== Tsfm (Elongation factor Ts, mitochondrial), Mus musculus (entries 1 to 188 of 377) ==

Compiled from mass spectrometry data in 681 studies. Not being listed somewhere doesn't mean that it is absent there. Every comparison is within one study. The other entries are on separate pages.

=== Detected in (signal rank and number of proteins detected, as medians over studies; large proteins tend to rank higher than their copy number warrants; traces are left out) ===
  NSC-34 cells; no. 400 of 6300 (1 study)
  Y1 cells; no. 330 of 3400 (1 study)
  CGR8 cells; no. 600 of 6000 (1 study)
  heart infarct border zone; no. 500 of 2900 (1 study)
  cancer-associated fibroblasts; no. 690 of 5500 (1 study)
  colon epithelium (Mus musculus with Citrobacter rodentium); no. 740 of 6300 (1 study)
  N9 microglia; no. 740 of 6300 (1 study)
  Neuro-2a cells; no. 710 of 5200 (4 studies, 620 to 820)
  right ventricle; no. 710 of 4800 (4 studies, 620 to 1600)
  left ventricle; no. 720 of 4700 (6 studies, 560 to 1600)
  heart left ventricle; no. 570 of 2900 (7 studies, 530 to 1700)
  left atrium; no. 800 of 5300 (2 studies, 790 to 800)
  gastric epithelial cells; no. 730 of 4400 (1 study)
  cardiomyocytes; no. 440 of 1600 (4 studies, 270 to 1200)
  Purkinje cells; no. 570 of 2600 (1 study)
  right atrium; no. 860 of 5500 (2 studies, 790 to 930)
  Hepa 1-6 cells; no. 960 of 6100 (2 studies, 840 to 1100)
  hepatoma cells; no. 1200 of 8600 (1 study)
  retinal progenitor cells; no. 860 of 4700 (1 study)
  heart; no. 760 of 3500 (34 studies, middle half 620 to 880)
  intestinal epithelial cells; no. 1100 of 7300 (1 study)
  brown adipose tissue; no. 840 of 4300 (11 studies, middle half 720 to 920)
  spinal cord neural stem cells; no. 950 of 5400 (1 study)
  hematopoietic progenitor cells; no. 1100 of 6600 (1 study)
  KPK cells; no. 820 of 3700 (1 study)
  colon epithelial cells; no. 940 of 4700 (5 studies, 770 to 1800)
  pluripotent stem cells; no. 1200 of 7000 (1 study)
  skeletal muscle fibers; no. 610 of 1800 (1 study)
  B16-F10 cells; no. 1200 of 7400 (1 study)
  mIMCD-3 cells; no. 1000 of 5100 (2 studies, 760 to 1300)
  IMG microglial cells; no. 1300 of 7700 (2 studies)
  mini-oocytes; no. 1100 of 6000 (1 study)
  bEnd.3 cells; no. 1100 of 5300 (2 studies, 920 to 1200)
  pancreatic cancer cells; no. 1300 of 7100 (1 study)
  CLU177 cells; no. 980 of 4100 (1 study)
  intestinal organoids; no. 1000 of 4600 (3 studies, 1000 to 1800)
  blood progenitor cells; no. 1500 of 8300 (1 study)
  kidney cortex; no. 660 of 1700 (1 study)
  C2C12 myotubes; no. 970 of 3600 (3 studies, 580 to 1300)
  KP-1 cells; no. 1000 of 3600 (1 study)
  muscle-tendon junction; no. 980 of 3400 (1 study)
  adipose tissue; no. 1400 of 6500 (1 study)
  diaphragm; no. 1400 of 6100 (1 study)
  kidney medullary cells; no. 1200 of 4200 (1 study)
  soleus muscle; no. 1300 of 4800 (5 studies, 760 to 1700)
  CT26 cells; no. 850 of 2100 (1 study)
  RAW264.7 cells; no. 1300 of 5100 (4 studies, 1000 to 2300)
  hepatocytes; no. 1400 of 5300 (4 studies, 660 to 2100)
  kidney; no. 1300 of 4800 (26 studies, middle half 1000 to 1700)
  NCU10K cells; no. 1100 of 3600 (1 study)
  gastruloids; no. 1400 of 5000 (1 study)
  iKras PDAC cells; no. 1400 of 5100 (1 study)
  fibroblasts; no. 1500 of 6400 (2 studies, 1300 to 1800)
  tenocytes; no. 1500 of 6200 (1 study)
  kidney tubules; no. 1500 of 6100 (2 studies, 1300 to 1800)
  quadriceps muscle; no. 1300 of 4700 (2 studies, 960 to 1700)
  nucleus accumbens; no. 1500 of 5400 (1 study)
  BV-2 cells; no. 1600 of 6000 (5 studies, 1300 to 3300)
  full-grown oocytes; no. 1200 of 3800 (2 studies, 940 to 1500)
  small cell lung cancer cells; no. 1500 of 5700 (1 study)
  rectus femoris muscle; no. 1100 of 2700 (1 study)
  lineage-negative bone marrow cells; no. 1300 of 4000 (1 study)
  cortical astrocytes; no. 1700 of 6500 (1 study)
  CD8+ T cells; no. 1700 of 6500 (15 studies, middle half 1300 to 2200)
  pancreatic cancer organoids; no. 1500 of 5100 (1 study)
  glomerulus; no. 1300 of 4200 (3 studies, 790 to 1900)
  E0771 cells; no. 1600 of 6000 (1 study)
  embryonic stem cells; no. 1500 of 4900 (26 studies, middle half 1200 to 1600)
  cytotoxic T cells; no. 1700 of 6600 (5 studies, 1400 to 1800)
  Ba/F3 cells; no. 1500 of 4900 (3 studies, 970 to 1800)
  Hoxb8-derived macrophages; no. 1500 of 5100 (2 studies, 1300 to 1700)
  thymus; no. 1900 of 7800 (3 studies, 1100 to 2600)
  stomach; no. 1900 of 8000 (2 studies, 1900 to 2000)
  dentate gyrus; no. 1500 of 4700 (1 study)
  muscle; no. 1300 of 3500 (2 studies, 1200 to 1400)
  preCFU-E bone marrow progenitors; no. 1500 of 4400 (1 study)
  hippocampal neurons; no. 1900 of 7300 (2 studies, 1300 to 2500)
  cecum; no. 1400 of 4200 (1 study)
  LLC cells; no. 1600 of 5500 (1 study)
  C2C12 myoblasts; no. 910 of 1700 (1 study)
  osteoclasts; no. 1300 of 3400 (1 study)
  olfactory bulb; no. 1600 of 5200 (2 studies, 1400 to 1800)
  CD4+ T cells; no. 1900 of 7100 (7 studies, 1400 to 3700)
  primary myoblasts; no. 1600 of 5000 (2 studies, 1200 to 2000)
  liver-recruited macrophages; no. 1500 of 4600 (1 study)
  LM3 cells; no. 1700 of 5800 (1 study)
  ovary; no. 1900 of 6900 (2 studies, 1600 to 2100)
  activated T cells; no. 1100 of 2300 (1 study)
  distal colon; no. 1700 of 6000 (1 study)
  cardiac outflow tract; no. 1800 of 6200 (1 study)
  γδT17 cells; no. 1800 of 6100 (1 study)
  natural killer cells; no. 1500 of 4600 (2 studies, 1400 to 1700)
  reprogrammed hepatocytes; no. 1400 of 3800 (1 study)
  somites; no. 2000 of 7500 (1 study)
  lymph node T cells; no. 1900 of 7000 (1 study)
  LSK hematopoietic stem and progenitor cells; no. 900 of 1500 (1 study)
  proximal colon; no. 1800 of 5900 (1 study)
  peritoneal macrophages; no. 1900 of 6800 (1 study)
  ileum; no. 1800 of 6100 (1 study)
  prefrontal cortex; no. 1800 of 5600 (4 studies, 1200 to 2600)
  bone marrow pro/pre-B cells; no. 1500 of 4200 (1 study)
  B cells; no. 1800 of 6000 (3 studies, 1300 to 3300)
  colon (Mus musculus with Citrobacter rodentium); no. 1600 of 4700 (1 study)
  anterior presomitic mesoderm; no. 2000 of 7500 (1 study)
  embryonic fibroblasts; no. 1700 of 5300 (24 studies, middle half 1500 to 1900)
  AML12 cells; no. 1500 of 4100 (3 studies, 1500 to 2300)
  thalamus; no. 2200 of 8800 (1 study)
  GT1-7 cells; no. 1500 of 3700 (1 study)
  intestine; no. 2100 of 7600 (3 studies, 2100 to 2400)
  blood myeloid cells; no. 1900 of 6000 (1 study)
  triceps brachii muscle; no. 1100 of 2000 (1 study)
  T cells; no. 1900 of 6100 (3 studies, 1900 to 2600)
  2-cell embryo; no. 1200 of 2200 (1 study)
  BMA3.1A7 cells; no. 1800 of 5500 (1 study)
  posterior presomitic mesoderm; no. 2100 of 7400 (1 study)
  immortalized macrophages; no. 1700 of 4900 (1 study)
  lung fibroblasts; no. 2100 of 7100 (1 study)
  pre-B cells; no. 1300 of 3000 (2 studies, 1300 to 1400)
  embryonic cerebral cortex; no. 1900 of 6200 (2 studies, 1700 to 2200)
  macrophages; no. 1800 of 5500 (2 studies, 1400 to 2300)
  pericytes; no. 1800 of 5000 (1 study)
  spleen T cells; no. 1400 of 3300 (1 study)
  NIH-3T3 cells; no. 1700 of 4600 (8 studies, middle half 1000 to 2300)
  jejunum; no. 2100 of 6700 (2 studies, 1700 to 2400)
  brain endothelial cells; no. 1800 of 4900 (4 studies, 1500 to 2600)
  small intestine; no. 2100 of 6900 (1 study)
  primary hepatocytes; no. 1800 of 4900 (2 studies, 1400 to 2200)
  splenic red pulp macrophages; no. 2000 of 6400 (1 study)
  tibialis anterior muscle; no. 1300 of 2500 (2 studies, 1100 to 1400)
  MutuDC cells; no. 2000 of 6400 (1 study)
  spleen B cells; no. 2000 of 5900 (2 studies, 1900 to 2000)
  neural stem cells; no. 1500 of 3600 (4 studies, 980 to 3800)
  Pfa1 cells; no. 1600 of 4100 (1 study)
  1-cell embryo; no. 1300 of 2500 (1 study)
  neuroblastoma tumor; no. 2300 of 8200 (2 studies, 1000 to 3700)
  astrocytes; no. 2100 of 6800 (2 studies, 2100 to 2200)
  MPC3 cells; no. 1300 of 2500 (1 study)
  frontal cortex; no. 1900 of 5400 (2 studies, 1600 to 2200)
  small intestine epithelium; no. 1700 of 4200 (2 studies, 1400 to 2000)
  bone marrow inflammatory monocytes; no. 2100 of 6700 (1 study)
  skeletal muscle; no. 1600 of 3500 (10 studies, middle half 1100 to 1700)
  head; no. 2000 of 5800 (1 study)
  bone marrow-derived macrophages; no. 1900 of 5100 (11 studies, middle half 1400 to 2600)
  cerebellum; no. 2000 of 5500 (9 studies, middle half 1300 to 2200)
  epididymal white adipose tissue; no. 2000 of 5500 (4 studies, 1600 to 3600)
  striatum; no. 2100 of 6100 (6 studies, 1400 to 2600)
  cortex; no. 1700 of 4200 (3 studies, 1200 to 2500)
  oocytes and preimplantation embryos; no. 1400 of 2600 (1 study)
  circle of Willis; no. 1700 of 4000 (1 study)
  ML-1 cells; no. 2200 of 7000 (1 study)
  bone marrow; no. 2000 of 5800 (2 studies, 1800 to 2300)
  tendon; no. 1600 of 3600 (1 study)
  retina; no. 1800 of 4500 (9 studies, middle half 1700 to 2600)
  skin fibroblasts; no. 2000 of 5400 (1 study)
  Hoxb8-FL cells; no. 1400 of 2600 (1 study)
  activated B cells; no. 2400 of 7800 (2 studies, 2100 to 2700)
  subcutaneous white adipose tissue; no. 2200 of 6900 (2 studies, 2000 to 2400)
  fetal liver HSPCs; no. 1700 of 3800 (1 study)
  ventral tegmental area; no. 1500 of 3200 (1 study)
  marginal zone B cells; no. 1900 of 4900 (1 study)
  Hoxb8 progenitor cells; no. 1900 of 4800 (1 study)
  splenic marginal zone B cells; no. 1900 of 4900 (1 study)
  oocytes; no. 1700 of 3700 (3 studies, 1500 to 1900)
  cortical cultures; no. 1800 of 4200 (1 study)
  spleen; no. 2100 of 6100 (11 studies, middle half 1700 to 2800)
  Pfa1 embryonic fibroblasts; no. 1200 of 1900 (1 study)
  lung; no. 2100 of 5800 (15 studies, middle half 1700 to 3300)
  visceral adipose tissue; no. 2600 of 8700 (1 study)
  liver; no. 2000 of 4900 (79 studies, middle half 1500 to 2300)
  hippocampus; no. 1900 of 4500 (36 studies, middle half 1600 to 2400)
  hypothalamus; no. 2000 of 5000 (8 studies, middle half 1600 to 2200)
  brainstem; no. 1600 of 3300 (1 study)
  peritoneal exudate cells; no. 2000 of 4700 (1 study)
  C2C12 cells; no. 2200 of 6100 (2 studies, 1800 to 2600)
  neural retina; no. 2300 of 6200 (2 studies, 1500 to 3000)
  brain; no. 2000 of 5000 (38 studies, middle half 1500 to 2700)
  preosteoclasts; no. 2100 of 5600 (1 study)
  gonadal white adipocytes; no. 2500 of 7600 (1 study)
  spermatocytes; no. 2400 of 7000 (1 study)
  sperm; no. 2000 of 4600 (2 studies, 1400 to 2500)
  renal proximal tubule cells; no. 1300 of 2000 (1 study)
  medial prefrontal cortex; no. 1400 of 2400 (1 study)
  spinal cord; no. 1700 of 3400 (4 studies, 1600 to 2400)
  cerebral cortex; no. 2200 of 5600 (12 studies, middle half 1700 to 2400)
  cortico-hippocampal neurons; no. 1800 of 3800 (1 study)
  cortical cultures (Mus musculus with Human alphaherpesvirus 1); no. 1900 of 4100 (1 study)
  kidney glomerulus; no. 2800 of 8800 (1 study)
  T-cell blasts; no. 1900 of 4100 (1 study)